# Heligmosomoides polygyrus bakeri infection versus naive in mouse duodenum (ST2-floxed littermate controls)

Heligmosomoides polygyrus bakeri is a natural intestinal nematode of mice that drives a type 2 immune response in the small intestine. Duodenal tissue was taken from Cre-negative ST2-floxed mice, which serve as controls for a mast cell ST2 knockout. The mice were either uninfected or infected orally with 200 larvae 14 days earlier. By this time the adult worms live in the lumen, which was flushed before sampling.

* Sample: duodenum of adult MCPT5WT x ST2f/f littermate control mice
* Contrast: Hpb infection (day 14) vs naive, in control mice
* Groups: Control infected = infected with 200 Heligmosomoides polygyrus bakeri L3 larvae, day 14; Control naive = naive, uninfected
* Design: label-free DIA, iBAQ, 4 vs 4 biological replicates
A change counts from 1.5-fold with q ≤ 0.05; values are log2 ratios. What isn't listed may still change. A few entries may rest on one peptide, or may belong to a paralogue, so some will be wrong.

Of 6650 proteins compared, 45 were higher and 48 lower in “Control infected” than in “Control naive”.

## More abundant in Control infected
* Pla2g4c – Cytosolic phospholipase A2 gamma [Q64GA5] — +7.7, 4/4 agree, q=0.02
* Gsdmc2 – Gasdermin-C2 [Q2KHK6] — +6.8, 4/4 agree, q=0.02
* Mboat1 – Membrane-bound glycerophospholipid O-acyltransferase 1 [Q8BH98] — +6.2, 4/4 agree, q=0.04
* Mcpt1 – Mast cell protease 1 [P11034] — +4.9, 4/4 agree, q=0.004
* P01660 – Ig kappa chain V-III region PC 3741/TEPC 111 — +4.6, 4/4 agree, q=0.02
* Ang4 – Angiogenin-4 [Q3TMQ6] — +4.3, 4/4 agree, q=0.02
* Arg1 – Arginase-1 [Q61176] — +3.7, 4/4 agree, q=0.04
* Evpl – Envoplakin [Q9D952] — +3.6, 4/4 agree, q=0.03
* Atp11b – Phospholipid-transporting ATPase IF [Q6DFW5] — +3.3, 4/4 agree, q=0.02
* Plod2 – Procollagen-lysine,2-oxoglutarate 5-dioxygenase 2 [Q9R0B9] — +2.9, 4/4 agree, q=0.04
* Mcpt2 – Mast cell protease 2 [P15119] — +2.7, 4/4 agree, q=0.05
* Serpinb5 – Serpin B5 [P70124] — +2.7, 4/4 agree, q=0.02
* Wipf1 – WAS/WASL-interacting protein family member 1 [Q8K1I7] — +2.1, 4/4 agree, q=0.02
* Gpx2 – Glutathione peroxidase 2 [Q9JHC0] — +1.9, 4/4 agree, q=0.02
* Srek1 – Splicing regulatory glutamine/lysine-rich protein 1 [Q8BZX4] — +1.8, 4/4 agree, q=0.001
* Nmes1 – Normal mucosa of esophagus-specific gene 1 protein [Q810Q5] — +1.8, 4/4 agree, q=0.02
* Me1 – NADP-dependent malic enzyme [P06801] — +1.7, 4/4 agree, q=0.05
* Cyp51a1 – Lanosterol 14-alpha demethylase [Q8K0C4] — +1.3, 4/4 agree, q=0.03
* Fdft1 – Squalene synthase [P53798] — +1.2, 4/4 agree, q=0.04
* Med6 – Mediator of RNA polymerase II transcription subunit 6 [Q921D4] — +1.2, 4/4 agree, q=0.05
* Capg – Macrophage-capping protein [P24452] — +1.2, 4/4 agree, q=0.03
* Fam83b – Protein FAM83B [Q0VBM2] — +1.2, 4/4 agree, q=0.05
* Clec10a – C-type lectin domain family 10 member A [P49300] — +1.1, 4/4 agree, q=0.05
* Raph1 – F2Z3Ras association (RalGDS/AF-6) and pleckstrin homology domains 1 [F2Z3U3] — +1.0, 4/4 agree, q=0.04
* Sqle – Squalene monooxygenase [P52019] — +1.0, 4/4 agree, q=0.04
* Prr15l – Proline-rich protein 15-like protein [Q8JZM2] — +0.9, 4/4 agree, q=0.02
* Lrrfip1 – Leucine-rich repeat flightless-interacting protein 1 [Q3UZ39] — +0.9, 4/4 agree, q=0.05
* Sestd1 – SEC14 domain and spectrin repeat-containing protein 1 [Q80UK0] — +0.9, 4/4 agree, q=0.04
* Krt8 – Keratin, type II cytoskeletal 8 [P11679] — +0.8, 4/4 agree, q=0.04
* Hpdl – 4-hydroxyphenylpyruvate dioxygenase-like protein [Q8K248] — +0.8, 4/4 agree, q=0.05
* Tpm4 – Tropomyosin alpha-4 chain [Q6IRU2] — +0.7, 4/4 agree, q=0.04
* Pdp1 – [Pyruvate dehydrogenase [acetyl-transferring]]-phosphatase 1, mitochondrial [Q3UV70] — +0.7, 4/4 agree, q=0.05
* Gatad2a – Transcriptional repressor p66 alpha [Q8CHY6] — +0.7, 4/4 agree, q=0.05
* Sh3bgrl3 – SH3 domain-binding glutamic acid-rich-like protein 3 [Q91VW3] — +0.7, 4/4 agree, q=0.04
* Pdlim1 – PDZ and LIM domain protein 1 [O70400] — +0.7, 4/4 agree, q=0.05
* Plin3 – Perilipin-3 [Q9DBG5] — +0.7, 4/4 agree, q=0.05
* Fdps – Farnesyl pyrophosphate synthase [Q920E5] — +0.6, 4/4 agree, q=0.05
* Gtf2f1 – General transcription factor IIF subunit 1 [Q3THK3] — +0.6, 4/4 agree, q=0.03

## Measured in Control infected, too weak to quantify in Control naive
* Retnlb – Resistin-like beta [Q99P86] — 4/4 replicates
* Igkv2-112 – Immunoglobulin kappa variable 2-112 [P01627] — 4/4 replicates
* Retnla – Resistin-like alpha [Q9EP95] — 4/4 replicates
* Duoxa2 – Dual oxidase maturation factor 2 [Q9D311] — 4/4 replicates
* IGHE – Immunoglobulin heavy constant epsilon [P06336] — 4/4 replicates
* Gsdmc4 – Gasdermin-C4 [Q3TR54] — 4/4 replicates
* Mxd1 – Max dimerization protein 1 [P50538] — 4/4 replicates

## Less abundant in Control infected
* Naaladl1 – Aminopeptidase NAALADL1 [Q7M758] — -4.7, 3/3 agree, q=0.02
* Chia – Acidic mammalian chitinase [Q91XA9] — -3.2, 4/4 agree, q=0.02
* Defa29 – Alpha-defensin 29 [P17533] — -2.7, 4/4 agree, q=0.05
* Pdzk1 – Na(+)/H(+) exchange regulatory cofactor NHE-RF3 [Q9JIL4] — -2.3, 4/4 agree, q=0.05
* Ugt1a1 – UDP-glucuronosyltransferase 1A1 [Q63886] — -2.2, 4/4 agree, q=0.03
* Fbp1 – Fructose-1,6-bisphosphatase 1 [Q9QXD6] — -2.1, 4/4 agree, q=0.03
* Tmem86b – Lysoplasmalogenase TMEM86B [Q497J1] — -2.0, 2/2 agree, q=0.03
* Plcl1 – Inactive phospholipase C-like protein 1 [Q3USB7] — -1.9, 4/4 agree, q=0.02
* Neu3 – Sialidase-3 [Q9JMH7] — -1.9, 4/4 agree, q=0.02
* Iap – Intestinal-type alkaline phosphatase [P24822] — -1.8, 4/4 agree, q=0.05
* Prxl2a – Peroxiredoxin-like 2A [Q9CYH2] — -1.8, 4/4 agree, q=0.04
* Pipox – Peroxisomal sarcosine oxidase [Q9D826] — -1.8, 4/4 agree, q=0.04
* Oat – Ornithine aminotransferase, mitochondrial [P29758] — -1.8, 4/4 agree, q=0.02
* Lhpp – Phospholysine phosphohistidine inorganic pyrophosphate phosphatase [Q9D7I5] — -1.7, 4/4 agree, q=0.03
* Khk – Ketohexokinase [P97328] — -1.7, 4/4 agree, q=0.05
* Crym – Ketimine reductase mu-crystallin [O54983] — -1.7, 4/4 agree, q=0.02
* Nat8f5 – Probable N-acetyltransferase family 8 member 5 [Q9QXS8] — -1.6, 4/4 agree, q=0.04
* Aadac – Arylacetamide deacetylase [Q99PG0] — -1.5, 4/4 agree, q=0.03
* Pxmp2 – Peroxisomal membrane protein 2 [P42925] — -1.4, 4/4 agree, q=0.05
* Glod5 – Glyoxalase domain-containing protein 5 [Q9D8I3] — -1.4, 4/4 agree, q=0.05
* Ankh – Mineralization regulator ANKH [Q9JHZ2] — -1.4, 4/4 agree, q=0.05
* Ftl1 – Ferritin light chain 1 [P29391] — -1.3, 4/4 agree, q=0.04
* Plscr4 – Phospholipid scramblase 4 [P58196] — -1.2, 4/4 agree, q=0.05
* Sbspon – Somatomedin-B and thrombospondin type-1 domain-containing protein [Q3UPR9] — -1.1, 4/4 agree, q=0.03
* Syt1 – Synaptotagmin-1 [P46096] — -1.1, 4/4 agree, q=0.05
* Maob – Amine oxidase [flavin-containing] B [Q8BW75] — -1.1, 4/4 agree, q=0.02
* Pepd – Xaa-Pro dipeptidase [Q11136] — -1.1, 4/4 agree, q=0.03
* Cyp2j6 – Cytochrome P450 2J6 [O54750] — -1.1, 4/4 agree, q=0.03
* Mfap4 – Microfibril-associated glycoprotein 4 [Q9D1H9] — -1.1, 4/4 agree, q=0.03
* Ces2c – Acylcarnitine hydrolase [Q91WG0] — -1.0, 4/4 agree, q=0.04
* Ces1d – Carboxylesterase 1D [Q8VCT4] — -1.0, 4/4 agree, q=0.02
* Pbld2 – Phenazine biosynthesis-like domain-containing protein 2 [Q9CXN7] — -1.0, 4/4 agree, q=0.03
* Me2 – NAD-dependent malic enzyme, mitochondrial [Q99KE1] — -1.0, 4/4 agree, q=0.05
* Tmem65 – Transmembrane protein 65 [Q4VAE3] — -0.9, 4/4 agree, q=0.03
* Slc25a15 – Mitochondrial ornithine transporter 1 [Q9WVD5] — -0.9, 4/4 agree, q=0.04
* Ly6c1 – Lymphocyte antigen 6C1 [P0CW02] — -0.9, 4/4 agree, q=0.04
* Plpp3 – Phospholipid phosphatase 3 [Q99JY8] — -0.8, 4/4 agree, q=0.04
* Faah – Fatty-acid amide hydrolase 1 [O08914] — -0.8, 4/4 agree, q=0.05
* Acot13 – Acyl-coenzyme A thioesterase 13 [Q9CQR4] — -0.7, 4/4 agree, q=0.04
* Hadh – Hydroxyacyl-coenzyme A dehydrogenase, mitochondrial [Q61425] — -0.7, 4/4 agree, q=0.04
* Acsl1 – Long-chain-fatty-acid--CoA ligase 1 [P41216] — -0.7, 4/4 agree, q=0.03
* Them6 – Protein THEM6 [Q80ZW2] — -0.7, 4/4 agree, q=0.04
* Syn2 – Synapsin-2 [Q64332] — -0.7, 4/4 agree, q=0.03
* Gls – Glutaminase kidney isoform, mitochondrial [D3Z7P3] — -0.6, 4/4 agree, q=0.04
* Ano6 – Anoctamin-6 [Q6P9J9] — -0.6, 4/4 agree, q=0.04
* Xylb – Xylulose kinase [Q3TNA1] — -0.6, 4/4 agree, q=0.03
* Dpt – Dermatopontin [Q9QZZ6] — -0.6, 4/4 agree, q=0.05
* Mpc1 – Mitochondrial pyruvate carrier 1 [P63030] — -0.6, 4/4 agree, q=0.03

Several type 2 response proteins rise with infection: mast cell proteases 1 and 2, resistin-like alpha and beta, the IgE heavy chain, arginase-1 and gasdermins C2 and C4. Resistin-like alpha and beta and the IgE heavy chain were not detected in naive tissue. Markers of mature absorptive enterocytes fall, including intestinal alkaline phosphatase, ketohexokinase and fructose-1,6-bisphosphatase, as does the Paneth cell defensin Defa29, so part of the change reflects altered epithelial cell composition rather than regulation within cells.